**Slitrk5 – SLIT and NTRK-like protein 5 in Mus musculus [Q810B7]**

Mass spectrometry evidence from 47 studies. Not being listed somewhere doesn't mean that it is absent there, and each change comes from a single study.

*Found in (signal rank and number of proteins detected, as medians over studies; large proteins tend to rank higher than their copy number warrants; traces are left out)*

cerebrospinal fluid — #770 of 1900 (4 studies, 660 to 1100)
skeletal muscle — #2700 of 4600 (1 study)
prefrontal cortex — #3300 of 6300 (2 studies, 3200 to 3400)
hippocampal neurons — #3700 of 8000 (1 study)
hippocampus — #3500 of 6600 (13 studies, middle half 2600 to 3900)
brain — #3600 of 6600 (13 studies, middle half 3100 to 4300)
dentate gyrus — #3000 of 4700 (1 study)
striatum — #4000 of 8300 (2 studies, 2800 to 5300)
cortical neurons — #4300 of 8600 (1 study)
cerebral cortex — #3900 of 7000 (5 studies, 2500 to 4600)
cortex — #4200 of 6700 (1 study)
primary neurons — #5200 of 9200 (1 study)
thalamus — #5200 of 8800 (1 study)
liver — #7100 of 11000 (1 study)
kidney — #7300 of 11000 (1 study)

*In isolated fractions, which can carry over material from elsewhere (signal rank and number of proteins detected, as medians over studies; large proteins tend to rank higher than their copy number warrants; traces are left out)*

cerebral cortex, synaptoneurosomes — #1700 of 8600 (1 study)

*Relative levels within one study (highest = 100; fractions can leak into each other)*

brain 100, liver 30, kidney 27

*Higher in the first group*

pexidartinib (PLX3397) microglia depletion vs untreated control [cerebrospinal fluid of 3-month-old C57BL/6J mice]: 2.1× (n=9)

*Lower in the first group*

medium from Atg7 knockout adipocytes vs medium from wild type adipocytes, both on high-fat diet [medium conditioned for 24 h by gonadal white adipose tissue adipocytes from high-fat-diet-fed mice]: 2.8× (n=4)
BB94 vs DMSO [conditioned medium of cultured pancreatic cancer cells derived from KPCP mouse tumors]: quantified only in DMSO (n=3)

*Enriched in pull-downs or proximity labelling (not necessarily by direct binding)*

PSD95 turboID vs cytosolic turboID [streptavidin pull-downs of biotinylated proteins from mouse cortical neurons]: 5× (n=2)
PSD95 BioID pull-down vs luciferase BioID control [BioID streptavidin pull-downs from cultured mouse cortical neurons]: 2.3× (n=3)
GRIA2 BioID pull-down vs luciferase BioID control [BioID streptavidin pull-downs from cultured mouse cortical neurons]: 2× (n=3)
PSD95 intrabody-TurboID vs control TurboID, wild-type mice, 1 month [biotinylated proteins captured from hippocampal CA1 pyramidal neurons of mice]: 4.8× (n=4)
PSD95 intrabody-TurboID vs control TurboID, AppNL-G-F mice, 1 month [biotinylated proteins captured from hippocampal CA1 pyramidal neurons of mice]: 5.7× (n=4)
PSD95 intrabody-TurboID vs control TurboID, wild-type mice, 6 months [biotinylated proteins captured from hippocampal CA1 pyramidal neurons of mice]: 8.1× (n=4)
PSD95 intrabody-TurboID vs control TurboID, AppNL-G-F mice, 6 months [biotinylated proteins captured from hippocampal CA1 pyramidal neurons of mice]: 7.4× (n=4); this study has 3 more such comparisons
anti-IgLON5 antibody-induced IgLON5 cluster proximity labeling vs control IgG labeling [primary hippocampal neurons from wild-type neonatal mice cultured to DIV12, biotinylated by antibody-guided proximity labeling]: 7.6× (n=4)
PSD-targeted TurboID vs no TurboID [streptavidin pull-downs from somatosensory cortex of Tlx3-Cre mice (layer 5 IT neurons)]: quantified only in Tlx3 PSD (n=2)
PSD-targeted TurboID vs cytoplasmic TurboID [streptavidin pull-downs from somatosensory cortex of Tlx3-Cre mice (layer 5 IT neurons)]: 8.4× (n=3)
PSD-targeted TurboID vs no TurboID [streptavidin pull-downs from somatosensory cortex of Sim1-Cre mice (layer 5 PT neurons)]: quantified only in Sim1 PSD (n=2)
PSD-targeted TurboID vs cytoplasmic TurboID [streptavidin pull-downs from somatosensory cortex of Sim1-Cre mice (layer 5 PT neurons)]: 6.4× (n=3)

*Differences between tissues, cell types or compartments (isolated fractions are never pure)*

kidney vs brain [Mus musculus]: 3.8× lower (n=2)
liver vs brain [Mus musculus]: 3.4× lower (n=2)

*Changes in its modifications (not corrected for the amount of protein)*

S845 phosphorylation (Q810B7): high KCl (56 mM, 5 min) vs low KCl (5.6 mM, 5 min) [cultured hippocampal neurons from mouse embryos (DIV21)]: 1.4× lower (n=4)
Y750 phosphotyrosine (Q810B7): Fgfr2 lacking exon 18 vs full-length Fgfr2 [mouse NMuMG mammary epithelial cells stably expressing the indicated construct]: quantified only in Fgfr2-FL (n=3)
Y931 phosphotyrosine (Q810B7): Fgfr2 lacking exon 18 vs full-length Fgfr2 [mouse NMuMG mammary epithelial cells stably expressing the indicated construct]: quantified only in Fgfr2-FL (n=3)